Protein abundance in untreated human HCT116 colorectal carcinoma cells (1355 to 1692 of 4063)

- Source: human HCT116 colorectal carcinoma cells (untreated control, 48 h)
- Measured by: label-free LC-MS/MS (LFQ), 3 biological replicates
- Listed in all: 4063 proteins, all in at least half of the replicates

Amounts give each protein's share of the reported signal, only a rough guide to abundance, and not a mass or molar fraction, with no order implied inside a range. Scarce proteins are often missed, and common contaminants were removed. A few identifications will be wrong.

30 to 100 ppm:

- AARSD1
- AATF
- ACADSB
- ACOT9
- ACP1
- ACTL6A
- ADNP
- AFG2A
- AGK
- AGL
- AHCTF1
- AKR1B1
- AP3D1
- AP3M1
- AP3S1
- ARF5
- ARFIP1
- ARHGAP1
- ARHGEF1
- ARHGEF7
- ARPC5L
- ASMTL
- ATP2B1
- ATP6V1C1
- BAG3
- BCAS2
- BMS1
- BOP1
- BPNT1
- BRIX1
- BYSL
- CALD1
- CARM1
- CCDC86
- CDC73
- CDH3
- CDK11B
- CHCHD2
- CHCHD3
- CHMP2A
- CHMP4B
- CHMP5
- CHTOP
- CISD1
- CISD2
- CKMT1A
- CLASP1
- CLPP
- CMBL
- CNN2
- CNOT1
- COPS6
- CPNE1
- CRLF3
- CRYZ
- CSTF2
- CTBP2
- CTR9
- CUL1
- CUL3
- CUTA
- CYFIP1
- DAZAP1
- DCXR
- DDX27
- DDX39A
- DDX56
- DHX8
- DIABLO
- DLG1
- DNAAF5
- DNAJA3
- DNPEP
- DNPH1
- DPYSL3
- DR1
- DYNC1I2
- DYNLL2
- DYNLRB1/DYNLRB2
- ECHDC1
- EDC3
- EIF1AX/EIF1AY
- EIF4A2
- EMG1
- ENSA
- EPHA2
- ESYT2
- FAM114A1
- FAU
- FBXO2
- FIP1L1
- GAA
- GAMT
- GDA
- GDF15
- GFM1
- GFUS
- GGCT
- GLRX
- GMFB
- GNG5
- GNPDA1
- GOLGA3
- GORASP2
- GPHN
- GPS1
- GRWD1
- GSTK1
- GTSF1
- GYG1
- HBS1L
- HELLS
- HEXIM1
- HGS
- HIBCH
- HIP1R
- HK2
- HMGA2
- HMGB3
- HMGCS1
- HSD17B12
- HSDL2
- HSPA14
- HTATSF1
- IGBP1
- IKBKG
- ILK
- IMPDH1
- ISG15
- ITGA2
- ITGA3
- ITGA6
- ITPR3
- KDM3B
- KRAS
- LACTB2
- LAMB1
- LAMTOR1
- LAMTOR5
- LARP4
- LBR
- LRBA
- LSM2
- LSM3
- LSM5
- LSM6
- LYPLA2
- MACROD1
- MAGOHB
- MARCKSL1
- MDC1
- ME2
- MEMO1
- MGME1
- MIX23
- MLEC
- MPHOSPH10
- MRPL11
- MRPL37
- MRPL39
- MRPL50
- MRPL9
- MRPS23
- MRPS35
- MRPS7
- MRRF
- MSH2
- MSH6
- MVD
- MYO18A
- MYO1B
- NCAPH
- NCKAP1
- NDUFA4
- NDUFS2
- NDUFS3
- NDUFV2
- NFKB2
- NHLRC2
- NIFK
- NMT1
- NOB1
- NOC3L
- NOL6
- NRDC
- NT5C2
- NT5DC1
- NUCB2
- NUFIP2
- NUP153
- NUP205
- NUP54
- OGFR
- OGT
- OSBPL8
- OTUD6B
- P4HA1
- PABPN1
- PACSIN2
- PAFAH1B1
- PBDC1
- PCK2
- PDCD4
- PDCD6
- PDLIM7
- PDS5A
- PDXDC1
- PFKL
- PFN2
- PGP
- PHF5A
- PIR
- PITPNB
- PLS1
- PLXNB2
- PMM2
- PNPT1
- POLA1
- POLR2H
- POMP
- POP1
- PPL
- PPP1CB
- PPP1R14B
- PPP2R2A
- PPP2R5D
- PPP6R3
- PPT1
- PRP4K
- PRPF31
- PRPF40A
- PRPS2
- PRPSAP1
- PRRC2A
- PSMD10
- PTCD1
- PTK2
- PTPA
- PTPN1
- PUM1
- PUS7
- QDPR
- RAB2A
- RAE1
- RANBP3
- RAP1GDS1
- RBX1
- RHOG
- RNF40
- RNPS1
- ROCK2
- RPA2
- RPE
- RPL37A
- RPRD1A
- S100A14
- S100A16
- SBDS
- SCRN1
- SEC11A/SEC11B
- SEC13
- SEC23A
- SEC31A
- SERPINB9
- SF3B5
- SKIC8
- SLC16A1
- SLC1A5
- SLC2A1
- SLK
- SMAP
- SMARCC2
- SMARCD2
- SMNDC1
- SNAP23
- SNRPC
- SNX1
- SOD2
- SQSTM1
- SRI
- SRSF11
- STAT1
- SUCLA2
- SULT1A4/SULT1A3
- SUMO1
- SUN2
- SYAP1
- SYMPK
- SYNE2
- TBCB
- TBL3
- TBRG4
- TCERG1
- TCF25
- TFAM
- THUMPD1
- TIAL1
- TIPRL
- TK1
- TOMM5
- TOP2A
- TOR1AIP1
- TPP2
- TRIP10
- TRIP6
- TSC22D1
- TSFM
- TSG101
- TTC1
- TTC4
- TUBB2A
- UBA3
- UBA5
- UBAP2
- UBE2M
- UBFD1
- UFD1
- UFL1
- UQCR10
- UQCRQ
- UROD
- USP15
- USP19
- VAPB
- VIM
- WDR18
- WDR43
- XPC
- YBX3
- YKT6
- YME1L1
- YTHDF2
- ZC3H14
- ZC3H15
- ZFR
- ZMPSTE24
- ZPR1
- ZW10